LOC552572, Eukaryotic translation initiation factor 5A, Apis mellifera

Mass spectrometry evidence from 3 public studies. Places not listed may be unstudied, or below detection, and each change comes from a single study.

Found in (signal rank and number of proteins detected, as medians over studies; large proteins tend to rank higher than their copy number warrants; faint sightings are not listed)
- whole body  #300 of 1700 (1 study)
- sperm  #690 of 3400 (1 study)
- venom  #260 of 380 (1 study)